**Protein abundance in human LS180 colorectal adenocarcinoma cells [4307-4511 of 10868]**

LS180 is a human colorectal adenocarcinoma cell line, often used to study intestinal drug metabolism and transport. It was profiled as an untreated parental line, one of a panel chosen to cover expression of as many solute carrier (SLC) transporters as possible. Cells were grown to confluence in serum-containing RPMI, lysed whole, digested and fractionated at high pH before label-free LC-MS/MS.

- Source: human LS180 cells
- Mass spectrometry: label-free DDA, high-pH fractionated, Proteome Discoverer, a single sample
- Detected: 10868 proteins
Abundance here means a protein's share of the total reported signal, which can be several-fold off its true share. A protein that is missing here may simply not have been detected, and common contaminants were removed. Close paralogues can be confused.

4307. RAP1GAP (Rap1 GTPase-activating protein 1) | 23 ppm
4308. OMA1 (Metalloendopeptidase OMA1, mitochondrial) | 23 ppm
4309. JAG1 (Protein jagged-1) | 23 ppm
4310. RAB25 (Ras-related protein Rab-25) | 23 ppm
4311. HSD17B7 (3-keto-steroid reductase/17-beta-hydroxysteroid dehydrogenase 7) | 23 ppm
4312. HACL1 (2-hydroxyacyl-CoA lyase 1) | 23 ppm
4313. ARIH2 (E3 ubiquitin-protein ligase ARIH2) | 23 ppm
4314. CAMLG (Guided entry of tail-anchored proteins factor CAMLG) | 23 ppm
4315. PTPN3 (Tyrosine-protein phosphatase non-receptor type 3) | 23 ppm
4316. RAB23 (Ras-related protein Rab-23) | 23 ppm
4317. DNAJC16 (DnaJ homolog subfamily C member 16) | 23 ppm
4318. LDLRAP1 (Low density lipoprotein receptor adapter protein 1) | 23 ppm
4319. HMMR (Hyaluronan mediated motility receptor) | 23 ppm
4320. MFN1 (Mitofusin-1) | 23 ppm
4321. LRWD1 (Leucine-rich repeat and WD repeat-containing protein 1) | 23 ppm
4322. SMAP2 (Stromal membrane-associated protein 2) | 23 ppm
4323. GTPBP3 (5-taurinomethyluridine-[tRNA] synthase subunit GTPB3, mitochondrial) | 23 ppm
4324. RIGI (Antiviral innate immune response receptor RIG-I) | 23 ppm
4325. UBE2R2 (Ubiquitin-conjugating enzyme E2 R2) | 23 ppm
4326. PRKCA (Protein kinase C alpha type) | 23 ppm
4327. TRAPPC12 (Trafficking protein particle complex subunit 12) | 23 ppm
4328. NLRX1 (NLR family member X1) | 23 ppm
4329. ZDHHC17 (Palmitoyltransferase ZDHHC17) | 23 ppm
4330. KCNN4 (Intermediate conductance calcium-activated potassium channel protein 4) | 23 ppm
4331. SMG6 (Telomerase-binding protein EST1A) | 23 ppm
4332. ZHX2 (Zinc fingers and homeoboxes protein 2) | 23 ppm
4333. ISCU (Iron-sulfur cluster assembly enzyme ISCU) | 22 ppm
4334. TLE3 (Transducin-like enhancer protein 3) | 22 ppm
4335. LRIF1 (Ligand-dependent nuclear receptor-interacting factor 1) | 22 ppm
4336. CLCN7 (H(+)/Cl(-) exchange transporter 7) | 22 ppm
4337. LAMTOR2 (Ragulator complex protein LAMTOR2) | 22 ppm
4338. ZNF697 (Zinc finger protein 697) | 22 ppm
4339. BABAM1 (BRISC and BRCA1-A complex member 1) | 22 ppm
4340. POLD3 (DNA polymerase delta subunit 3) | 22 ppm
4341. EMSY (BRCA2-interacting transcriptional repressor EMSY) | 22 ppm
4342. NUDT16 (U8 snoRNA-decapping enzyme) | 22 ppm
4343. MICU2 (Calcium uptake protein 2, mitochondrial) | 22 ppm
4344. DAGLB (Diacylglycerol lipase-beta) | 22 ppm
4345. TMEM97 (Sigma intracellular receptor 2) | 22 ppm
4346. INTS11 (Integrator complex subunit 11) | 22 ppm
4347. N4BP1 (NEDD4-binding protein 1) | 22 ppm
4348. ZDHHC13 (Palmitoyltransferase ZDHHC13) | 22 ppm
4349. ENPP4 (Bis(5'-adenosyl)-triphosphatase ENPP4) | 22 ppm
4350. SCAF1 (Splicing factor, arginine/serine-rich 19) | 22 ppm
4351. UHRF2 (E3 ubiquitin-protein ligase UHRF2) | 22 ppm
4352. EDEM3 (ER degradation-enhancing alpha-mannosidase-like protein 3) | 22 ppm
4353. LMCD1 (LIM and cysteine-rich domains protein 1) | 22 ppm
4354. MSRB2 (Methionine-R-sulfoxide reductase B2, mitochondrial) | 22 ppm
4355. PLXNA1 (Plexin-A1) | 22 ppm
4356. MACO1 (Macoilin) | 22 ppm
4357. RPS6KB1 (Ribosomal protein S6 kinase beta-1) | 22 ppm
4358. RBM7 (RNA-binding protein 7) | 22 ppm
4359. PLEKHA1 (Pleckstrin homology domain-containing family A member 1) | 22 ppm
4360. BLM (RecQ-like DNA helicase BLM) | 22 ppm
4361. ARHGAP27 (Rho GTPase-activating protein 27) | 22 ppm
4362. TTI2 (TELO2-interacting protein 2) | 22 ppm
4363. VPS26C (Vacuolar protein sorting-associated protein 26C) | 22 ppm
4364. COX15 (Heme A synthase COX15) | 22 ppm
4365. EMC8 (ER membrane protein complex subunit 8) | 22 ppm
4366. DGAT1 (Diacylglycerol O-acyltransferase 1) | 22 ppm
4367. HIF1AN (Hypoxia-inducible factor 1-alpha inhibitor) | 22 ppm
4368. HABP2 (Factor VII-activating protease) | 22 ppm
4369. NAV2 (Neuron navigator 2) | 22 ppm
4370. NUBP1 (Cytosolic Fe-S cluster assembly factor NUBP1) | 22 ppm
4371. MAZ (Myc-associated zinc finger protein) | 22 ppm
4372. IRAK1 (Interleukin-1 receptor-associated kinase 1) | 22 ppm
4373. LAMB3 (Laminin subunit beta-3) | 22 ppm
4374. ZBTB40 (Zinc finger and BTB domain-containing protein 40) | 22 ppm
4375. DCTN6 (Dynactin subunit 6) | 22 ppm
4376. RER1 (Protein RER1) | 22 ppm
4377. GOSR2 (Golgi SNAP receptor complex member 2) | 22 ppm
4378. KIAA1143 (Uncharacterized protein KIAA1143) | 22 ppm
4379. ZBTB11 (Zinc finger and BTB domain-containing protein 11) | 22 ppm
4380. WRN (Bifunctional 3'-5' exonuclease/ATP-dependent helicase WRN) | 22 ppm
4381. TEDC1 (Tubulin epsilon and delta complex protein 1) | 22 ppm
4382. SPINT1 (Kunitz-type protease inhibitor 1) | 22 ppm
4383. NUDT8 (Mitochondrial coenzyme A diphosphatase NUDT8) | 22 ppm
4384. USP6NL (USP6 N-terminal-like protein) | 22 ppm
4385. TRAF5 (TNF receptor-associated factor 5) | 22 ppm
4386. TACC1 (Transforming acidic coiled-coil-containing protein 1) | 22 ppm
4387. RABL3 (Rab-like protein 3) | 22 ppm
4388. TMEM165 (Putative divalent cation/proton antiporter TMEM165) | 22 ppm
4389. ESS2 (Splicing factor ESS-2 homolog) | 22 ppm
4390. PHC3 (Polyhomeotic-like protein 3) | 22 ppm
4391. AKT2 (RAC-beta serine/threonine-protein kinase) | 22 ppm
4392. TXNL4A (Thioredoxin-like protein 4A) | 22 ppm
4393. TRIM27 (Zinc finger protein RFP) | 22 ppm
4394. CASP7 (Caspase-7) | 22 ppm
4395. PIKFYVE (1-phosphatidylinositol 3-phosphate 5-kinase) | 22 ppm
4396. SIRT3 (NAD-dependent protein deacetylase sirtuin-3, mitochondrial) | 22 ppm
4397. OGFOD3 (2-oxoglutarate and iron-dependent oxygenase domain-containing protein 3) | 22 ppm
4398. TMED8 (Protein TMED8) | 22 ppm
4399. RPL36A (Large ribosomal subunit protein eL42) | 22 ppm
4400. ZBTB7B (Zinc finger and BTB domain-containing protein 7B) | 22 ppm
4401. APTX (Aprataxin) | 22 ppm
4402. OXR1 (Oxidation resistance protein 1) | 22 ppm
4403. DGCR8 (Microprocessor complex subunit DGCR8) | 22 ppm
4404. SP1 (Transcription factor Sp1) | 22 ppm
4405. XPO6 (Exportin-6) | 22 ppm
4406. INSR (Insulin receptor) | 22 ppm
4407. DHRS1 (Dehydrogenase/reductase SDR family member 1) | 22 ppm
4408. SELENOF (Selenoprotein F) | 22 ppm
4409. IFI35 (Interferon-induced 35 kDa protein) | 22 ppm
4410. KDM1B (Lysine-specific histone demethylase 2) | 22 ppm
4411. XYLB (Xylulose kinase) | 22 ppm
4412. CTDSP1 (Carboxy-terminal domain RNA polymerase II polypeptide A small phosphatase 1) | 22 ppm
4413. ENDOG (Endonuclease G, mitochondrial) | 22 ppm
4414. PATZ1 (POZ-, AT hook-, and zinc finger-containing protein 1) | 22 ppm
4415. WDCP (WD repeat and coiled-coil-containing protein) | 22 ppm
4416. ITGB1BP1 (Integrin beta-1-binding protein 1) | 22 ppm
4417. SLC67A1 (Solute carrier family 67 member A1) | 22 ppm
4418. TARBP2 (RISC-loading complex subunit TARBP2) | 22 ppm
4419. BRPF1 (Peregrin) | 22 ppm
4420. CIZ1 (Cip1-interacting zinc finger protein) | 22 ppm
4421. MARCHF5 (E3 ubiquitin-protein ligase MARCHF5) | 21 ppm
4422. TMEM106B (Transmembrane protein 106B) | 21 ppm
4423. BTBD2 (BTB/POZ domain-containing protein 2) | 21 ppm
4424. CEP85 (Centrosomal protein of 85 kDa) | 21 ppm
4425. C9orf78 (Splicing factor C9orf78) | 21 ppm
4426. DTNBP1 (Dysbindin) | 21 ppm
4427. JUN (Transcription factor Jun) | 21 ppm
4428. CAMKK1 (Calcium/calmodulin-dependent protein kinase kinase 1) | 21 ppm
4429. VRK2 (Serine/threonine-protein kinase VRK2) | 21 ppm
4430. PHKB (Phosphorylase b kinase regulatory subunit beta) | 21 ppm
4431. RNF220 (E3 ubiquitin-protein ligase RNF220) | 21 ppm
4432. MED16 (Mediator of RNA polymerase II transcription subunit 16) | 21 ppm
4433. YJU2 (Splicing factor YJU2) | 21 ppm
4434. NDOR1 (NADPH-dependent diflavin oxidoreductase 1) | 21 ppm
4435. IFIT5 (Interferon-induced protein with tetratricopeptide repeats 5) | 21 ppm
4436. PEA15 (Astrocytic phosphoprotein PEA-15) | 21 ppm
4437. SETD1A (Histone-lysine N-methyltransferase SETD1A) | 21 ppm
4438. SQLE (Squalene monooxygenase) | 21 ppm
4439. EPHA1 (Ephrin type-A receptor 1) | 21 ppm
4440. SUDS3 (Sin3 histone deacetylase corepressor complex component SDS3) | 21 ppm
4441. SLC38A1 (Sodium-coupled neutral amino acid symporter 1) | 21 ppm
4442. COA6 (Cytochrome c oxidase assembly factor 6 homolog) | 21 ppm
4443. LPIN3 (Phosphatidate phosphatase LPIN3) | 21 ppm
4444. BCL2L13 (Bcl-2-like protein 13) | 21 ppm
4445. RAB11B (Ras-related protein Rab-11B) | 21 ppm
4446. MID1 (E3 ubiquitin-protein ligase Midline-1) | 21 ppm
4447. KAT2A (Histone acetyltransferase KAT2A) | 21 ppm
4448. RAB27B (Ras-related protein Rab-27B) | 21 ppm
4449. RABGAP1L (Rab GTPase-activating protein 1-like) | 21 ppm
4450. SLC25A19 (Mitochondrial thiamine pyrophosphate carrier) | 21 ppm
4451. AGAP3 (Arf-GAP with GTPase, ANK repeat and PH domain-containing protein 3) | 21 ppm
4452. TFCP2 (Alpha-globin transcription factor CP2) | 21 ppm
4453. LTV1 (Protein LTV1 homolog) | 21 ppm
4454. NCDN (Neurochondrin) | 21 ppm
4455. RCAN1 (Calcipressin-1) | 21 ppm
4456. APOBR (Apolipoprotein B receptor) | 21 ppm
4457. MTHFS (5-formyltetrahydrofolate cyclo-ligase) | 21 ppm
4458. RUSF1 (RUS family member 1) | 21 ppm
4459. MNAT1 (CDK-activating kinase assembly factor MAT1) | 21 ppm
4460. NCK2 (Cytoplasmic protein NCK2) | 21 ppm
4461. MAEA (E3 ubiquitin-protein transferase MAEA) | 21 ppm
4462. ORC1 (Origin recognition complex subunit 1) | 21 ppm
4463. NFATC2IP (NFATC2-interacting protein) | 21 ppm
4464. TRAPPC6B (Trafficking protein particle complex subunit 6B) | 21 ppm
4465. BCL10 (B-cell lymphoma/leukemia 10) | 21 ppm
4466. PARP10 (Protein mono-ADP-ribosyltransferase PARP10) | 21 ppm
4467. USE1 (Vesicle transport protein USE1) | 21 ppm
4468. MORF4L2 (Mortality factor 4-like protein 2) | 21 ppm
4469. EPC1 (Enhancer of polycomb homolog 1) | 21 ppm
4470. TAF5 (Transcription initiation factor TFIID subunit 5) | 21 ppm
4471. CEP41 (Centrosomal protein of 41 kDa) | 21 ppm
4472. GRB7 (Growth factor receptor-bound protein 7) | 21 ppm
4473. RECQL5 (ATP-dependent DNA helicase Q5) | 21 ppm
4474. HABP4 (Intracellular hyaluronan-binding protein 4) | 21 ppm
4475. ANKRD11 (Ankyrin repeat domain-containing protein 11) | 21 ppm
4476. KIF16B (Kinesin-like protein KIF16B) | 21 ppm
4477. TCF12 (Transcription factor 12) | 21 ppm
4478. TIMMDC1 (Complex I assembly factor TIMMDC1, mitochondrial) | 21 ppm
4479. STK3 (Serine/threonine-protein kinase 3) | 21 ppm
4480. TOM1L2 (TOM1-like protein 2) | 21 ppm
4481. DPH2 (2-(3-amino-3-carboxypropyl)histidine synthase subunit 2) | 21 ppm
4482. CIB1 (Calcium and integrin-binding protein 1) | 21 ppm
4483. SMAD2 (Mothers against decapentaplegic homolog 2) | 21 ppm
4484. ARHGAP26 (Rho GTPase-activating protein 26) | 21 ppm
4485. CAMK2G (Calcium/calmodulin-dependent protein kinase type II subunit gamma) | 21 ppm
4486. TXNDC9 (Thioredoxin domain-containing protein 9) | 21 ppm
4487. GSPT2 (Eukaryotic peptide chain release factor GTP-binding subunit ERF3B) | 21 ppm
4488. UGGT2 (UDP-glucose:glycoprotein glucosyltransferase 2) | 21 ppm
4489. SNTB2 (Beta-2-syntrophin) | 21 ppm
4490. TMED1 (Transmembrane emp24 domain-containing protein 1) | 21 ppm
4491. FPGT (Fucose-1-phosphate guanylyltransferase) | 21 ppm
4492. UBE2V2 (Ubiquitin-conjugating enzyme E2 variant 2) | 21 ppm
4493. CFAP97 (Cilia- and flagella-associated protein 97) | 21 ppm
4494. TMEM70 (Transmembrane protein 70, mitochondrial) | 21 ppm
4495. KIF7 (Kinesin-like protein KIF7) | 21 ppm
4496. DYRK1A (Dual specificity tyrosine-phosphorylation-regulated kinase 1A) | 21 ppm
4497. ETAA1 (Ewing's tumor-associated antigen 1) | 21 ppm
4498. KRT20 (Keratin, type I cytoskeletal 20) | 20 ppm
4499. MINPP1 (Multiple inositol polyphosphate phosphatase 1) | 20 ppm
4500. SEPHS2 (Selenide, water dikinase 2) | 20 ppm
4501. GATA6 (Transcription factor GATA-6) | 20 ppm
4502. SNRPF (Small nuclear ribonucleoprotein F) | 20 ppm
4503. ZNF830 (Zinc finger protein 830) | 20 ppm
4504. INCENP (Inner centromere protein) | 20 ppm
4505. PPOX (Protoporphyrinogen oxidase) | 20 ppm
4506. ZNF644 (Zinc finger protein 644) | 20 ppm
4507. CENPC (Centromere protein C) | 20 ppm
4508. HDDC2 (5'-deoxynucleotidase HDDC2) | 20 ppm
4509. CUSTOS (Protein CUSTOS) | 20 ppm
4510. SPAG7 (Sperm-associated antigen 7) | 20 ppm
4511. PUS10 (tRNA pseudouridine synthase Pus10) | 20 ppm